Title: Cell-surface glycoproteins of the human RS4;11 B-ALL line (1 to 330 of 2647)

RS4;11 is a B-cell acute lymphoblastic leukaemia line with the t(4;11) MLL-AF4 (KMT2A-AFF1) rearrangement. Its live cells were surface-labelled through periodate oxidation and biocytin hydrazide, and the labelled glycoproteins were captured on neutravidin beads and digested on the beads for label-free mass spectrometry. Such profiles were used to identify CAR-T targets for MLL-rearranged B-ALL.

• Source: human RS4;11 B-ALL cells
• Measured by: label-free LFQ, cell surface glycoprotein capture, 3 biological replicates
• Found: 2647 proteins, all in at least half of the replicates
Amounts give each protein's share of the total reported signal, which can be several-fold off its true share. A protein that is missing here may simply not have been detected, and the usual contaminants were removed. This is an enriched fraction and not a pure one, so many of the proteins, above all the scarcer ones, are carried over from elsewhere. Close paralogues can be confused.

gene,protein_name,amount (%)
SLC3A2,Amino acid transporter heavy chain SLC3A2,4.7
ACTG1,"Actin, cytoplasmic 2",2.3
BSG,Basigin,2.1
TUBA1B,Tubulin alpha-1B chain,1.8
TUBB4B,Tubulin beta-4B chain,1.8
H4C1,Histone H4,1.5
ITGA4,Integrin alpha-4,1.3
ATP5F1A,"ATP synthase F(1) complex subunit alpha, mitochondrial",1.2
TFRC,Transferrin receptor protein 1,1.2
SLC1A5,Neutral amino acid transporter B(0),1
TOP2B,DNA topoisomerase 2-beta,1
CD44,CD44 antigen,0.96
PRKDC,DNA-dependent protein kinase catalytic subunit,0.96
ATP1B3,Sodium/potassium-transporting ATPase subunit beta-3,0.96
HLA-A,"HLA class I histocompatibility antigen, A alpha chain",0.94
ITGB1,Integrin beta-1,0.87
CD38,ADP-ribosyl cyclase/cyclic ADP-ribose hydrolase 1,0.86
SLC25A6,ADP/ATP translocase 3,0.8
ATP1A1,Sodium/potassium-transporting ATPase subunit alpha-1,0.79
H2BC14/H2BC15/H2BC9/…,Histone H2B type 1-M,0.78
SLC7A5,Large neutral amino acids transporter small subunit 1,0.74
SLC7A2,Cationic amino acid transporter 2,0.74
HNRNPU,Heterogeneous nuclear ribonucleoprotein U,0.7
MCAM,Cell surface glycoprotein MUC18,0.66
EEF1A1/EEF1A1P5,Elongation factor 1-alpha 1,0.59
SPN,Leukosialin,0.57
ABCC4,ATP-binding cassette sub-family C member 4,0.55
CD99,CD99 antigen,0.55
ATP5F1B,"ATP synthase F(1) complex subunit beta, mitochondrial",0.52
SLC4A7,Sodium bicarbonate cotransporter 3,0.51
RPL4,Large ribosomal subunit protein uL4,0.51
RPS3,Small ribosomal subunit protein uS3,0.51
TUBB,Tubulin beta chain,0.51
PLXNB2,Plexin-B2,0.48
SLC29A1,Equilibrative nucleoside transporter 1,0.47
PTK7,Inactive tyrosine-protein kinase 7,0.44
ABCC1,Multidrug resistance-associated protein 1,0.44
INSR,Insulin receptor,0.42
H3C15,Histone H3.2,0.42
CD19,B-lymphocyte antigen CD19,0.42
GAPDH,Glyceraldehyde-3-phosphate dehydrogenase,0.4
MYH9,Myosin-9,0.4
RPS2,Small ribosomal subunit protein uS5,0.39
H2AC20/H2AC18/H2AC14/…,Histone H2A type 2-C,0.37
RPS11,Small ribosomal subunit protein uS17,0.36
RPL10,Large ribosomal subunit protein uL16,0.36
PARP1,Poly [ADP-ribose] polymerase 1,0.35
VIM,Vimentin,0.35
CD47,Leukocyte surface antigen CD47,0.33
CACHD1,VWFA and cache domain-containing protein 1,0.33
RPS9,Small ribosomal subunit protein uS4,0.33
RAN,GTP-binding nuclear protein Ran,0.32
HSPD1,"60 kDa heat shock protein, mitochondrial",0.31
TUFM,"Elongation factor Tu, mitochondrial",0.31
HSPA8,Heat shock cognate 71 kDa protein,0.31
HSP90B1,Endoplasmin,0.31
ROBO1,Roundabout homolog 1,0.29
SLC25A5,ADP/ATP translocase 2,0.29
ACTC1/ACTA1,"Actin, alpha cardiac muscle 1",0.28
ITGA5,Integrin alpha-5,0.28
JUP,Junction plakoglobin,0.27
RPL23,Large ribosomal subunit protein uL14,0.27
RPL17,Large ribosomal subunit protein uL22,0.27
ADAM10,Disintegrin and metalloproteinase domain-containing protein 10,0.26
PDGFRB,Platelet-derived growth factor receptor beta,0.26
ICAM2,Intercellular adhesion molecule 2,0.26
HSP90AB1,Heat shock protein HSP 90-beta,0.26
TENM3,Teneurin-3,0.26
SLC12A2,Solute carrier family 12 member 2,0.25
PLXND1,Plexin-D1,0.25
NUMA1,Nuclear mitotic apparatus protein 1,0.25
HSPA5,Endoplasmic reticulum chaperone BiP,0.25
HNRNPH1,Heterogeneous nuclear ribonucleoprotein H,0.25
PHB2,Prohibitin-2,0.24
HLA-DRA,"HLA class II histocompatibility antigen, DR alpha chain",0.24
ATP5F1C,"ATP synthase F(1) complex subunit gamma, mitochondrial",0.24
EPHA3,Ephrin type-A receptor 3,0.23
LY75,Lymphocyte antigen 75,0.23
RPN1,Dolichyl-diphosphooligosaccharide--protein glycosyltransferase subunit 1,0.23
RPS3A,Small ribosomal subunit protein eS1,0.22
IDH2,"Isocitrate dehydrogenase [NADP], mitochondrial",0.22
PRDX1,Peroxiredoxin-1,0.22
SLC44A2,Choline transporter-like protein 2,0.21
ENO1,Alpha-enolase,0.21
RPL13,Large ribosomal subunit protein eL13,0.21
SLC1A4,Neutral amino acid transporter A,0.21
UQCRC2,"Cytochrome b-c1 complex subunit 2, mitochondrial",0.2
SLC38A5,Sodium-coupled neutral amino acid transporter 5,0.2
PTGFRN,Prostaglandin F2 receptor negative regulator,0.2
PTPRF,Receptor-type tyrosine-protein phosphatase F,0.2
HNRNPM,Heterogeneous nuclear ribonucleoprotein M,0.2
RPL24,Large ribosomal subunit protein eL24,0.19
FBL,rRNA 2'-O-methyltransferase fibrillarin,0.19
PDIA3,Protein disulfide-isomerase A3,0.18
HLA-B,"HLA class I histocompatibility antigen, B alpha chain",0.18
NOP56,Nucleolar protein 56,0.18
RPL37A,Large ribosomal subunit protein eL43,0.18
GANAB,Neutral alpha-glucosidase AB,0.18
RPL27A,Large ribosomal subunit protein uL15,0.18
RPS15A,Small ribosomal subunit protein uS8,0.18
HYOU1,Hypoxia up-regulated protein 1,0.18
PHB1,Prohibitin 1,0.17
IL7R,Interleukin-7 receptor subunit alpha,0.17
PTPRA,Receptor-type tyrosine-protein phosphatase alpha,0.17
RACK1,Small ribosomal subunit protein RACK1,0.17
HSPA9,"Stress-70 protein, mitochondrial",0.17
ANO6,Anoctamin-6,0.17
RPL21,Large ribosomal subunit protein eL21,0.17
SLC39A14,Metal cation symporter ZIP14,0.16
LRRC8C,Volume-regulated anion channel subunit LRRC8C,0.16
SLC7A1,High affinity cationic amino acid transporter 1,0.16
CDH2,Cadherin-2,0.16
NT5E,5'-nucleotidase,0.16
SLC25A3,Solute carrier family 25 member 3,0.16
NUP210,Nuclear pore membrane glycoprotein 210,0.15
RPS6,Small ribosomal subunit protein eS6,0.15
SLAMF1,Signaling lymphocytic activation molecule,0.15
VDAC2,Non-selective voltage-gated ion channel VDAC2,0.15
TSPAN14,Tetraspanin-14,0.15
PKM,Pyruvate kinase PKM,0.15
HLA-DRB1,"HLA class II histocompatibility antigen, DRB1 beta chain",0.15
SMARCA5,SWI/SNF-related matrix-associated actin-dependent regulator of chromatin subfamily A member 5,0.15
B2M,Beta-2-microglobulin,0.14
RPL28,Large ribosomal subunit protein eL28,0.14
PTPRG,Receptor-type tyrosine-protein phosphatase gamma,0.14
CD22,B-cell receptor CD22,0.14
DDX5,Probable ATP-dependent RNA helicase DDX5,0.14
RPS23,Small ribosomal subunit protein uS12,0.14
NPM1,Nucleophosmin,0.14
CD48,CD48 antigen,0.14
NECTIN2,Nectin-2,0.14
CANX,Calnexin,0.14
SLC43A3,Equilibrative nucleobase transporter 1,0.14
PRPF8,Pre-mRNA-processing-splicing factor 8,0.13
IRAG2,"Inositol 1,4,5-triphosphate receptor associated 2",0.13
LRPPRC,"Leucine-rich PPR motif-containing protein, mitochondrial",0.13
DHX9,ATP-dependent RNA helicase A,0.13
IGSF8,Immunoglobulin superfamily member 8,0.13
NPTN,Neuroplastin,0.13
RPS27,Small ribosomal subunit protein eS27,0.13
GLUD1/GLUD2,"Glutamate dehydrogenase 1, mitochondrial",0.13
GYPC,Glycophorin-C,0.12
RPL11,Large ribosomal subunit protein uL5,0.12
FASN,Fatty acid synthase,0.12
CADM4,Cell adhesion molecule 4,0.12
RPL18A,Large ribosomal subunit protein eL20,0.12
LMNB1,Lamin-B1,0.12
TRIM28,Transcription intermediary factor 1-beta,0.12
IGF1R,Insulin-like growth factor 1 receptor,0.12
LNPEP,Leucyl-cystinyl aminopeptidase,0.12
SLC5A6,Sodium-dependent multivitamin transporter,0.11
HNRNPF,Heterogeneous nuclear ribonucleoprotein F,0.11
RPL19,Large ribosomal subunit protein eL19,0.11
DAG1,Dystroglycan 1,0.11
LRRC8D,Volume-regulated anion channel subunit LRRC8D,0.11
TCP1,T-complex protein 1 subunit alpha,0.11
MKI67,Proliferation marker protein Ki-67,0.11
RPL7,Large ribosomal subunit protein uL30,0.11
RPS27A/UBB/UBC,Ubiquitin-ribosomal protein eS31 fusion protein,0.11
ATP11C,Phospholipid-transporting ATPase IG,0.11
NOP58,Nucleolar protein 58,0.11
RPS14,Small ribosomal subunit protein uS11,0.11
NCAM1,Neural cell adhesion molecule 1,0.11
CD59,CD59 glycoprotein,0.11
CLTC,Clathrin heavy chain 1,0.11
DYNC1H1,Cytoplasmic dynein 1 heavy chain 1,0.1
SNRNP200,U5 small nuclear ribonucleoprotein 200 kDa helicase,0.1
MCM7,DNA replication licensing factor MCM7,0.1
ENG,Endoglin,0.1
DDX21,Nucleolar RNA helicase 2,0.1
RPS16,Small ribosomal subunit protein uS9,0.1
HADHB,"Trifunctional enzyme subunit beta, mitochondrial",0.1
TUBB8,Tubulin beta-8 chain,0.1
DDX39A,ATP-dependent RNA helicase DDX39A,0.1
HNRNPK,Heterogeneous nuclear ribonucleoprotein K,0.1
CTBP1,C-terminal-binding protein 1,0.099
TNFRSF8,Tumor necrosis factor receptor superfamily member 8,0.099
RPL3,Large ribosomal subunit protein uL3,0.099
ALCAM,CD166 antigen,0.098
PHGDH,D-3-phosphoglycerate dehydrogenase,0.093
GLG1,Golgi apparatus protein 1,0.092
SLC31A1,High affinity copper uptake protein 1,0.09
HLA-DPB1,"HLA class II histocompatibility antigen, DP beta 1 chain",0.09
CXCR4,C-X-C chemokine receptor type 4,0.089
EEF2,Elongation factor 2,0.087
LBR,Delta(14)-sterol reductase LBR,0.085
PPP1CA,Serine/threonine-protein phosphatase PP1-alpha catalytic subunit,0.084
MATR3,Matrin-3,0.083
RPS26/RPS26P11,Small ribosomal subunit protein eS26,0.081
HSP90AA1,Heat shock protein HSP 90-alpha,0.081
EPHB4,Ephrin type-B receptor 4,0.08
IGF2R,Cation-independent mannose-6-phosphate receptor,0.079
HNRNPC,Heterogeneous nuclear ribonucleoproteins C1/C2,0.079
LRRC8A,Volume-regulated anion channel subunit LRRC8A,0.079
RPL5,Large ribosomal subunit protein uL18,0.078
SLC38A1,Sodium-coupled neutral amino acid symporter 1,0.077
HNRNPL,Heterogeneous nuclear ribonucleoprotein L,0.077
EPRS1,Bifunctional glutamate/proline--tRNA ligase,0.077
CALR,Calreticulin,0.077
HNRNPA2B1,Heterogeneous nuclear ribonucleoproteins A2/B1,0.077
RPL18,Large ribosomal subunit protein eL18,0.076
DLAT,"Dihydrolipoyllysine-residue acetyltransferase component of pyruvate dehydrogenase complex, mitochondrial",0.076
MT-CO2,Cytochrome c oxidase subunit 2,0.076
CHD4,Chromodomain-helicase-DNA-binding protein 4,0.075
SLC39A10,Zinc transporter ZIP10,0.075
XPO1,Exportin-1,0.074
ITGB7,Integrin beta-7,0.074
SF3B1,Splicing factor 3B subunit 1,0.074
TOP2A,DNA topoisomerase 2-alpha,0.073
PLXNA1,Plexin-A1,0.073
HADHA,"Trifunctional enzyme subunit alpha, mitochondrial",0.073
HLA-DPA1,"HLA class II histocompatibility antigen, DP alpha 1 chain",0.072
RPL26,Large ribosomal subunit protein uL24,0.071
SLC12A7,Solute carrier family 12 member 7,0.071
ANXA6,Annexin A6,0.071
RPS20,Small ribosomal subunit protein uS10,0.07
VDAC3,Non-selective voltage-gated ion channel VDAC3,0.07
IARS1,"Isoleucine--tRNA ligase, cytoplasmic",0.07
FZD2,Frizzled-2,0.07
SLC4A2,Anion exchange protein 2,0.07
DHX15,ATP-dependent RNA helicase DHX15,0.069
CCT3,T-complex protein 1 subunit gamma,0.069
LAMP1,Lysosome-associated membrane glycoprotein 1,0.068
CAD,Multifunctional protein CAD,0.068
CNNM3,Metal transporter CNNM3,0.068
CAND1,Cullin-associated NEDD8-dissociated protein 1,0.068
SLC2A5,"Solute carrier family 2, facilitated glucose transporter member 5",0.067
CTNNB1,Catenin beta-1,0.067
HNRNPA3,Heterogeneous nuclear ribonucleoprotein A3,0.067
SLC30A1,Proton-coupled zinc antiporter SLC30A1,0.067
EFNB2,Ephrin-B2,0.066
RPL32,Large ribosomal subunit protein eL32,0.066
PABPC1/PABPC3,Polyadenylate-binding protein 1,0.066
NCSTN,Nicastrin,0.066
RPS8,Small ribosomal subunit protein eS8,0.066
SHMT2,"Serine hydroxymethyltransferase, mitochondrial",0.065
ATAD3A,ATPase family AAA domain-containing protein 3A,0.065
LGALS9,Galectin-9,0.065
RPL13A,Large ribosomal subunit protein uL13,0.065
NAT10,RNA cytidine acetyltransferase,0.064
IMMT,MICOS complex subunit MIC60,0.064
PIEZO1,Piezo-type mechanosensitive ion channel component 1,0.064
PANX1,Pannexin-1,0.064
NCL,Nucleolin,0.063
RPLP0/RPLP0P6,Large ribosomal subunit protein uL10,0.063
EIF4A1,Eukaryotic initiation factor 4A-I,0.063
ATP2A2,Sarcoplasmic/endoplasmic reticulum calcium ATPase 2,0.063
DKC1,H/ACA ribonucleoprotein complex subunit DKC1,0.063
H1-2,Histone H1.2,0.062
GNAI2,Guanine nucleotide-binding protein G(i) subunit alpha-2,0.061
EMB,Embigin,0.061
SPTAN1,"Spectrin alpha chain, non-erythrocytic 1",0.061
ABCA1,Phospholipid-transporting ATPase ABCA1,0.061
NNT,"NAD(P) transhydrogenase, mitochondrial",0.061
MELTF,Melanotransferrin,0.06
EFTUD2,116 kDa U5 small nuclear ribonucleoprotein component,0.06
PCBP1,Poly(rC)-binding protein 1,0.06
TRAP1,"Heat shock protein 75 kDa, mitochondrial",0.06
BAZ1B,Tyrosine-protein kinase BAZ1B,0.059
NUCB1,Nucleobindin-1,0.059
RANBP2,E3 SUMO-protein ligase RanBP2,0.059
PGAM5,"Serine/threonine-protein phosphatase PGAM5, mitochondrial",0.059
LAIR1,Leukocyte-associated immunoglobulin-like receptor 1,0.058
PLXNB1,Plexin-B1,0.058
DDX17,Probable ATP-dependent RNA helicase DDX17,0.058
SERPINH1,Serpin H1,0.058
RPL7A,Large ribosomal subunit protein eL8,0.058
CFL1,Cofilin-1,0.058
COX5A,"Cytochrome c oxidase subunit 5A, mitochondrial",0.058
TMEM94,Transmembrane protein 94,0.058
NUP93,Nuclear pore complex protein Nup93,0.057
HSPB1,Heat shock protein beta-1,0.057
RPN2,Dolichyl-diphosphooligosaccharide--protein glycosyltransferase subunit 2,0.056
ICAM3,Intercellular adhesion molecule 3,0.056
P4HB,Protein disulfide-isomerase,0.055
ELAVL1,ELAV-like protein 1,0.055
MYBBP1A,Myb-binding protein 1A,0.055
SPTBN1,"Spectrin beta chain, non-erythrocytic 1",0.054
CDK1,Cyclin-dependent kinase 1,0.054
HNRNPD,Heterogeneous nuclear ribonucleoprotein D0,0.054
NECTIN1,Nectin-1,0.054
SLC7A6,Y+L amino acid transporter 2,0.053
PCNA,Proliferating cell nuclear antigen,0.053
SLC2A1,"Solute carrier family 2, facilitated glucose transporter member 1",0.053
SLC25A11,Mitochondrial 2-oxoglutarate/malate carrier protein,0.053
SLC44A1,Choline transporter-like protein 1,0.053
LRP6,Low-density lipoprotein receptor-related protein 6,0.052
PDIA6,Protein disulfide-isomerase A6,0.052
SCARB1,Scavenger receptor class B member 1,0.052
STT3B,Dolichyl-diphosphooligosaccharide--protein glycosyltransferase subunit STT3B,0.052
COPB1,Coatomer subunit beta,0.051
HNRNPA1/HNRNPA1L2,Heterogeneous nuclear ribonucleoprotein A1,0.051
CPM,Carboxypeptidase M,0.051
RPS24,Small ribosomal subunit protein eS24,0.051
NEO1,Neogenin,0.051
ICAM1,Intercellular adhesion molecule 1,0.051
RPS12,Small ribosomal subunit protein eS12,0.051
NUP205,Nuclear pore complex protein Nup205,0.051
SRRM2,Serine/arginine repetitive matrix protein 2,0.05
ARF5,ADP-ribosylation factor 5,0.05
XRCC5,X-ray repair cross-complementing protein 5,0.05
PPIA,Peptidyl-prolyl cis-trans isomerase A,0.05
F11R,Junctional adhesion molecule A,0.05
TMEM30A,Cell cycle control protein 50A,0.049
ATP1A3,Sodium/potassium-transporting ATPase subunit alpha-3,0.049
COX4I1,"Cytochrome c oxidase subunit 4 isoform 1, mitochondrial",0.048
PFKL,"ATP-dependent 6-phosphofructokinase, liver type",0.048
COPG1,Coatomer subunit gamma-1,0.048
STT3A,Dolichyl-diphosphooligosaccharide--protein glycosyltransferase subunit STT3A,0.048
NDUFS1,"NADH-ubiquinone oxidoreductase 75 kDa subunit, mitochondrial",0.048
RPLP2,Large ribosomal subunit protein P2,0.048
MMP14,Matrix metalloproteinase-14,0.048
HNRNPUL2,Heterogeneous nuclear ribonucleoprotein U-like protein 2,0.048
SLC25A1,"Tricarboxylate transport protein, mitochondrial",0.047
ABCD3,ATP-binding cassette sub-family D member 3,0.047
RPL38,Large ribosomal subunit protein eL38,0.047
NONO,Non-POU domain-containing octamer-binding protein,0.047
DNAJB11,DnaJ homolog subfamily B member 11,0.047
XRCC6,X-ray repair cross-complementing protein 6,0.047
EEF1G,Elongation factor 1-gamma,0.047
DARS1,"Aspartate--tRNA ligase, cytoplasmic",0.047
SLC5A3,Sodium/myo-inositol cotransporter,0.046
MACROH2A1,Core histone macro-H2A.1,0.046
HSD17B10,3-hydroxyacyl-CoA dehydrogenase type-2,0.046
CNNM4,Metal transporter CNNM4,0.046
RAB1B,Ras-related protein Rab-1B,0.046
CD9,CD9 antigen,0.046
NOTCH2,Neurogenic locus notch homolog protein 2,0.045
ILF2,Interleukin enhancer-binding factor 2,0.045
RPL9,Large ribosomal subunit protein uL6,0.045

CD98 (SLC3A2) is the top protein, and integrin alpha-4, transferrin receptor, CD44, CD38, CD99, MCAM and CD19 are also well represented. Several histones and ATP synthase subunits rank fairly high, so this crude enrichment includes appreciable intracellular material alongside true surface proteins.